Title: Target of rapamycin complex 1 subunit TCO89 (TCO89) in Saccharomyces cerevisiae

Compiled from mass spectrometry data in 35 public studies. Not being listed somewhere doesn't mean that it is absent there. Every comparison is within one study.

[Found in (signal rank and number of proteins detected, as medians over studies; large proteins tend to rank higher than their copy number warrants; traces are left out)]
• colonies: rank 1700 of 2500 (1 study)
• cultured cells: rank 2200 of 3900 (21 studies, middle half 1800 to 2600)

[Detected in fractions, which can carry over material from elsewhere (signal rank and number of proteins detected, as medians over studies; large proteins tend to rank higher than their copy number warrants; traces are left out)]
• cultured cells, vacuoles: rank 340 of 2000 (2 studies, 330 to 340)
• cultured cells, chromatin: rank 820 of 4600 (1 study)

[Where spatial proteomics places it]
• vacuole: yeast cells

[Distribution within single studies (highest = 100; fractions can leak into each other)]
• fractions of cultured cells: 30 kDa filter retentate 100, 50 kDa filter retentate 62, 100 kDa filter retentate 38
• fractions of cultured cells: 6,000 g pellet 100, 3,000 g pellet 73, 1,000 g pellet 49, 12,000 g pellet 38, down to 78,000 g pellet 1

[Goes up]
• tunicamycin (4 h) vs untreated — wild-type Saccharomyces cerevisiae cells grown in SCD medium — 2.1-fold (n=4)
• tunicamycin (4 h) vs untreated, in rpn4 deletion cells — wild-type Saccharomyces cerevisiae cells grown in SCD medium — 1.6-fold (n=4)
• 8 mM DTT (2 h) vs untreated — whole-cell homogenate of Saccharomyces cerevisiae (strain SSY122) cells grown in SCD medium — 1.9-fold (n=3)

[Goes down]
• rrp6 deletion vs wild type, both naive — Saccharomyces cerevisiae BY4741 rrp6 deletion cells vs Saccharomyces cerevisiae BY4741 wild-type cells — 1.8-fold (n=4)
• 37 °C vs 23 °C in wild type — mitochondria isolated from Saccharomyces cerevisiae YPH499 cells — 1.7-fold (n=4)

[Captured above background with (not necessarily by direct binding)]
• HA-PUB1 WT pull-down vs background control pull-down — anti-HA pull-downs from Saccharomyces cerevisiae cell lysates — 3.9-fold (n=5)
• Prp43-TAP pull-down vs untagged control pull-down — TAP pull-downs from Saccharomyces cerevisiae BY4741 cells grown in YPD — quantified only in Prp43-TAP (n=4)
• Pwp2-GFP pull-down vs GFP alone, both with empty vector — GFP-Trap pull-downs from baker's yeast cells — quantified only in Pwp2 ev (n=4)
• Pwp2-GFP pull-down vs GFP alone, both with b2-DHFR clogger induced — GFP-Trap pull-downs from baker's yeast cells — 7.5-fold (n=4)
• Utp18-GFP pull-down vs GFP alone, both with b2-DHFR clogger induced — GFP-Trap pull-downs from baker's yeast cells — 2.3-fold (n=4)

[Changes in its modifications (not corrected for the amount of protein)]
• S10 phosphorylation (Q08921): nitrogen starvation vs exponential growth, wild type — Saccharomyces cerevisiae wild-type cells grown in synthetic dextrose complete medium — 6.6-fold lower (n=6)
• S102 phosphorylation (Q08921): nitrogen starvation vs exponential growth, wild type — Saccharomyces cerevisiae wild-type cells grown in synthetic dextrose complete medium — 4.2-fold lower (n=6)
• S104 phosphorylation (Q08921): 8 days of starvation vs exponential growth, both untreated — Saccharomyces cerevisiae cells grown in SD medium — 3.5-fold lower (n=3)
• S104 phosphorylation (Q08921): nitrogen starvation vs exponential growth, wild type — Saccharomyces cerevisiae wild-type cells grown in synthetic dextrose complete medium — 2.2-fold lower (n=6)
• S107 phosphorylation (Q08921): rapamycin for 1 h vs untreated, in npr1 deletion cells — Saccharomyces cerevisiae cells grown in synthetic dextrose complete medium — 8.3-fold lower (n=3)
• S107 phosphorylation (Q08921): 8 days of starvation vs exponential growth, both untreated — Saccharomyces cerevisiae cells grown in SD medium — 3.1-fold lower (n=3)
• S120 phosphorylation (Q08921): rapamycin for 1 h vs untreated, in npr1 deletion cells — Saccharomyces cerevisiae cells grown in synthetic dextrose complete medium — 14-fold lower (n=3)
• S120 phosphorylation (Q08921): 8 days of starvation vs exponential growth, both untreated — Saccharomyces cerevisiae cells grown in SD medium — quantified only in day 8 untreated (n=3)
• S120 phosphorylation (Q08921): heat shock vs exponential growth, both untreated — Saccharomyces cerevisiae cells grown in SD medium — quantified only in heat shock untreated (n=3)
• S120 phosphorylation (Q08921): nitrogen starvation vs exponential growth, wild type — Saccharomyces cerevisiae wild-type cells grown in synthetic dextrose complete medium — 6.4-fold lower (n=6)
• S122 phosphorylation (Q08921): 8 days of starvation vs exponential growth, both untreated — Saccharomyces cerevisiae cells grown in SD medium — quantified only in day 8 untreated (n=3)
• S138 phosphorylation (Q08921): rapamycin for 1 h vs untreated, in npr1 deletion cells — Saccharomyces cerevisiae cells grown in synthetic dextrose complete medium — 1.8-fold lower (n=3)
• S138 phosphorylation (Q08921): nocodazole mitotic arrest (90 min) vs early S-phase (30 min) after release from G1 — W303 Saccharomyces cerevisiae cells synchronized in G1 with alpha factor and released — 1.5-fold higher (n=3)
• S138 phosphorylation (Q08921): PKA inhibitor vs untreated, in exponential growth — Saccharomyces cerevisiae cells grown in SD medium — 2.5-fold lower (n=3)
• S138 phosphorylation (Q08921): 8 days of starvation vs exponential growth, both untreated — Saccharomyces cerevisiae cells grown in SD medium — 3.2-fold higher (n=3)
• S138 phosphorylation (Q08921): heat shock vs exponential growth, both untreated — Saccharomyces cerevisiae cells grown in SD medium — 2.6-fold lower (n=3)
• S138 phosphorylation (Q08921): nitrogen starvation vs exponential growth, wild type — Saccharomyces cerevisiae wild-type cells grown in synthetic dextrose complete medium — 5-fold lower (n=6)
• S138 phosphorylation (Q08921): starvation vs exponential growth — Saccharomyces cerevisiae BY4741 cells — 3.6-fold higher (n=2)
• S141 phosphorylation (Q08921): PKA inhibitor vs untreated, in exponential growth — Saccharomyces cerevisiae cells grown in SD medium — 2.9-fold lower (n=3)
• S141 phosphorylation (Q08921): 8 days of starvation vs exponential growth, both untreated — Saccharomyces cerevisiae cells grown in SD medium — 1.6-fold higher (n=3)
• S141 phosphorylation (Q08921): nitrogen starvation vs exponential growth, wild type — Saccharomyces cerevisiae wild-type cells grown in synthetic dextrose complete medium — 4.1-fold lower (n=6)
• S144 phosphorylation (Q08921): rapamycin for 1 h vs untreated, in npr1 deletion cells — Saccharomyces cerevisiae cells grown in synthetic dextrose complete medium — 1.7-fold lower (n=3)
• S144 phosphorylation (Q08921): nitrogen starvation vs exponential growth, wild type — Saccharomyces cerevisiae wild-type cells grown in synthetic dextrose complete medium — 7.1-fold lower (n=6)
• S203 phosphorylation (Q08921): starvation vs exponential growth — Saccharomyces cerevisiae BY4741 cells — 2.6-fold lower (n=2)
• S206 phosphorylation (Q08921): starvation vs exponential growth — Saccharomyces cerevisiae BY4741 cells — 1.8-fold higher (n=2)
• S257 phosphorylation (Q08921): nitrogen starvation vs exponential growth, wild type — Saccharomyces cerevisiae wild-type cells grown in synthetic dextrose complete medium — 1.7-fold higher (n=6)
• S258 phosphorylation (Q08921): nocodazole mitotic arrest (90 min) vs early S-phase (30 min) after release from G1 — W303 Saccharomyces cerevisiae cells synchronized in G1 with alpha factor and released — 1.5-fold lower (n=3)
• S258 phosphorylation (Q08921): nitrogen starvation vs exponential growth, wild type — Saccharomyces cerevisiae wild-type cells grown in synthetic dextrose complete medium — 3.3-fold higher (n=6)
• S258 phosphorylation (Q08921): starvation vs exponential growth — Saccharomyces cerevisiae BY4741 cells — 2.9-fold lower (n=2)
• S267 phosphorylation (Q08921): rapamycin for 1 h vs untreated, in npr1 deletion cells — Saccharomyces cerevisiae cells grown in synthetic dextrose complete medium — 1.6-fold lower (n=3)
• S267 phosphorylation (Q08921): nitrogen starvation vs exponential growth, wild type — Saccharomyces cerevisiae wild-type cells grown in synthetic dextrose complete medium — 3.3-fold lower (n=6)
• S275 phosphorylation (Q08921): rapamycin for 1 h vs untreated, in npr1 deletion cells — Saccharomyces cerevisiae cells grown in synthetic dextrose complete medium — 1.6-fold lower (n=3)
• S287 phosphorylation (Q08921): nocodazole mitotic arrest (90 min) vs early S-phase (30 min) after release from G1 — W303 Saccharomyces cerevisiae cells synchronized in G1 with alpha factor and released — 1.6-fold lower (n=3)
• S287 phosphorylation (Q08921): PKA inhibitor vs untreated, in exponential growth — Saccharomyces cerevisiae cells grown in SD medium — 2.2-fold higher (n=3)
• S287 phosphorylation (Q08921): heat shock vs exponential growth, both untreated — Saccharomyces cerevisiae cells grown in SD medium — 3.1-fold higher (n=3)
• S287 phosphorylation (Q08921): nitrogen starvation vs exponential growth, wild type — Saccharomyces cerevisiae wild-type cells grown in synthetic dextrose complete medium — 2.1-fold lower (n=6)
• S288 phosphorylation (Q08921): nitrogen starvation vs exponential growth, wild type — Saccharomyces cerevisiae wild-type cells grown in synthetic dextrose complete medium — 2.8-fold lower (n=6)
• S290 phosphorylation (Q08921): heat shock vs exponential growth, both untreated — Saccharomyces cerevisiae cells grown in SD medium — 2.1-fold higher (n=3)
• S290 phosphorylation (Q08921): nitrogen starvation vs exponential growth, wild type — Saccharomyces cerevisiae wild-type cells grown in synthetic dextrose complete medium — 3.4-fold lower (n=6)
• S290 phosphorylation (Q08921): starvation vs exponential growth — Saccharomyces cerevisiae BY4741 cells — 1.8-fold higher (n=2)
• S296 phosphorylation (Q08921): nitrogen starvation vs exponential growth, wild type — Saccharomyces cerevisiae wild-type cells grown in synthetic dextrose complete medium — 1.8-fold lower (n=6)
• S305 phosphorylation (Q08921): nitrogen starvation vs exponential growth, wild type — Saccharomyces cerevisiae wild-type cells grown in synthetic dextrose complete medium — 2.3-fold lower (n=6)
• S327 phosphorylation (Q08921): 8 days of starvation vs exponential growth, both untreated — Saccharomyces cerevisiae cells grown in SD medium — quantified only in day 8 untreated (n=3)
• S327 phosphorylation (Q08921): nitrogen starvation vs exponential growth, wild type — Saccharomyces cerevisiae wild-type cells grown in synthetic dextrose complete medium — 6.3-fold higher (n=6)
• S332 phosphorylation (Q08921): starvation vs exponential growth — Saccharomyces cerevisiae BY4741 cells — quantified only in Exponential (n=2)
• S334 phosphorylation (Q08921): 8 days of starvation vs exponential growth, both untreated — Saccharomyces cerevisiae cells grown in SD medium — quantified only in day 8 untreated (n=3)
• S355 phosphorylation (Q08921): starvation vs exponential growth — Saccharomyces cerevisiae BY4741 cells — 3.9-fold higher (n=2)
• S358 phosphorylation (Q08921): starvation vs exponential growth — Saccharomyces cerevisiae BY4741 cells — 2.1-fold higher (n=2)
• S386 phosphorylation (Q08921): nitrogen starvation vs exponential growth, wild type — Saccharomyces cerevisiae wild-type cells grown in synthetic dextrose complete medium — 4.1-fold lower (n=6)
• S387 phosphorylation (Q08921): rapamycin for 1 h vs untreated, in npr1 deletion cells — Saccharomyces cerevisiae cells grown in synthetic dextrose complete medium — 2.3-fold lower (n=3)
• S387 phosphorylation (Q08921): nitrogen starvation vs exponential growth, wild type — Saccharomyces cerevisiae wild-type cells grown in synthetic dextrose complete medium — 4.3-fold lower (n=6)
• S40 phosphorylation (Q08921): nitrogen starvation vs exponential growth, wild type — Saccharomyces cerevisiae wild-type cells grown in synthetic dextrose complete medium — 3.4-fold lower (n=6)
• S411 phosphorylation (Q08921): nitrogen starvation vs exponential growth, wild type — Saccharomyces cerevisiae wild-type cells grown in synthetic dextrose complete medium — 1.9-fold lower (n=6)
• S427 phosphorylation (Q08921): rapamycin for 1 h vs untreated, in npr1 deletion cells — Saccharomyces cerevisiae cells grown in synthetic dextrose complete medium — 2.8-fold lower (n=3)
• S43 phosphorylation (Q08921): nitrogen starvation vs exponential growth, wild type — Saccharomyces cerevisiae wild-type cells grown in synthetic dextrose complete medium — 7.3-fold lower (n=6)
• S497 phosphorylation (Q08921): rapamycin for 1 h vs untreated, in npr1 deletion cells — Saccharomyces cerevisiae cells grown in synthetic dextrose complete medium — 2-fold lower (n=3)
• S497 phosphorylation (Q08921): nitrogen starvation vs exponential growth, wild type — Saccharomyces cerevisiae wild-type cells grown in synthetic dextrose complete medium — 2.3-fold higher (n=6)
• S512 phosphorylation (Q08921): rapamycin for 1 h vs untreated, in npr1 deletion cells — Saccharomyces cerevisiae cells grown in synthetic dextrose complete medium — 6.9-fold lower (n=3)
• S512 phosphorylation (Q08921): nitrogen starvation vs exponential growth, wild type — Saccharomyces cerevisiae wild-type cells grown in synthetic dextrose complete medium — 4.5-fold lower (n=6)
• S546 phosphorylation (Q08921): starvation vs exponential growth — Saccharomyces cerevisiae BY4741 cells — 5.2-fold lower (n=2)
• S549 phosphorylation (Q08921): rapamycin for 1 h vs untreated, in npr1 deletion cells — Saccharomyces cerevisiae cells grown in synthetic dextrose complete medium — 1.9-fold higher (n=3)
• S549 phosphorylation (Q08921): nitrogen starvation vs exponential growth, wild type — Saccharomyces cerevisiae wild-type cells grown in synthetic dextrose complete medium — 2.7-fold lower (n=6)
• S559 phosphorylation (Q08921): nitrogen starvation vs exponential growth, wild type — Saccharomyces cerevisiae wild-type cells grown in synthetic dextrose complete medium — 2.4-fold lower (n=6)
• S722 phosphorylation (Q08921): rapamycin for 1 h vs untreated, in npr1 deletion cells — Saccharomyces cerevisiae cells grown in synthetic dextrose complete medium — 2.5-fold lower (n=3)
• S722 phosphorylation (Q08921): nitrogen starvation vs exponential growth, wild type — Saccharomyces cerevisiae wild-type cells grown in synthetic dextrose complete medium — 4.1-fold lower (n=6)
• S73 phosphorylation (Q08921): nitrogen starvation vs exponential growth, wild type — Saccharomyces cerevisiae wild-type cells grown in synthetic dextrose complete medium — 9.4-fold lower (n=6)
• S73 phosphorylation (Q08921): starvation vs exponential growth — Saccharomyces cerevisiae BY4741 cells — 10-fold higher (n=2)
• S743 phosphorylation (Q08921): rapamycin for 1 h vs untreated, in npr1 deletion cells — Saccharomyces cerevisiae cells grown in synthetic dextrose complete medium — 12-fold lower (n=3)
• S743 phosphorylation (Q08921): nitrogen starvation vs exponential growth, wild type — Saccharomyces cerevisiae wild-type cells grown in synthetic dextrose complete medium — 2.7-fold lower (n=6)
• S762 phosphorylation (Q08921): 8 days of starvation vs exponential growth, both untreated — Saccharomyces cerevisiae cells grown in SD medium — quantified only in day 8 untreated (n=3)
• S762 phosphorylation (Q08921): nitrogen starvation vs exponential growth, wild type — Saccharomyces cerevisiae wild-type cells grown in synthetic dextrose complete medium — 7.4-fold lower (n=6)
• S762 phosphorylation (Q08921): starvation vs exponential growth — Saccharomyces cerevisiae BY4741 cells — 8.8-fold higher (n=2)
• S774 phosphorylation (Q08921): rapamycin for 1 h vs untreated, in npr1 deletion cells — Saccharomyces cerevisiae cells grown in synthetic dextrose complete medium — 9.3-fold lower (n=3)
• S774 phosphorylation (Q08921): nitrogen starvation vs exponential growth, wild type — Saccharomyces cerevisiae wild-type cells grown in synthetic dextrose complete medium — 4.3-fold lower (n=6)
• S84 phosphorylation (Q08921): rapamycin for 1 h vs untreated, in npr1 deletion cells — Saccharomyces cerevisiae cells grown in synthetic dextrose complete medium — 2.2-fold lower (n=3)
• S84 phosphorylation (Q08921): nitrogen starvation vs exponential growth, wild type — Saccharomyces cerevisiae wild-type cells grown in synthetic dextrose complete medium — 8.6-fold lower (n=6)
• S84 phosphorylation (Q08921): starvation vs exponential growth — Saccharomyces cerevisiae BY4741 cells — 2.6-fold higher (n=2)
• T139 phosphorylation (Q08921): rapamycin for 1 h vs untreated, in npr1 deletion cells — Saccharomyces cerevisiae cells grown in synthetic dextrose complete medium — 2.2-fold lower (n=3)
• T266 phosphorylation (Q08921): rapamycin for 1 h vs untreated, in npr1 deletion cells — Saccharomyces cerevisiae cells grown in synthetic dextrose complete medium — 1.8-fold higher (n=3)
• T52 phosphorylation (Q08921): rapamycin for 1 h vs untreated, in npr1 deletion cells — Saccharomyces cerevisiae cells grown in synthetic dextrose complete medium — 2-fold lower (n=3)
• T52 phosphorylation (Q08921): 8 days of starvation vs exponential growth, both untreated — Saccharomyces cerevisiae cells grown in SD medium — 2.3-fold higher (n=3)
• T52 phosphorylation (Q08921): nitrogen starvation vs exponential growth, wild type — Saccharomyces cerevisiae wild-type cells grown in synthetic dextrose complete medium — 8.6-fold lower (n=6)
• T52 phosphorylation (Q08921): starvation vs exponential growth — Saccharomyces cerevisiae BY4741 cells — 1.9-fold higher (n=2)
• T56 phosphorylation (Q08921): nitrogen starvation vs exponential growth, wild type — Saccharomyces cerevisiae wild-type cells grown in synthetic dextrose complete medium — 6.8-fold lower (n=6)
• T747 phosphorylation (Q08921): nitrogen starvation vs exponential growth, wild type — Saccharomyces cerevisiae wild-type cells grown in synthetic dextrose complete medium — 3.1-fold lower (n=6)
• T765 phosphorylation (Q08921): nitrogen starvation vs exponential growth, wild type — Saccharomyces cerevisiae wild-type cells grown in synthetic dextrose complete medium — 17-fold lower (n=6)
• T82 phosphorylation (Q08921): rapamycin for 1 h vs untreated, in npr1 deletion cells — Saccharomyces cerevisiae cells grown in synthetic dextrose complete medium — 2.4-fold lower (n=3)
• T82 phosphorylation (Q08921): starvation vs exponential growth — Saccharomyces cerevisiae BY4741 cells — 5.1-fold higher (n=2)
• T82 and/or S84 phosphorylation (Q08921): 8 days of starvation vs exponential growth, both untreated — Saccharomyces cerevisiae cells grown in SD medium — quantified only in day 8 untreated (n=3)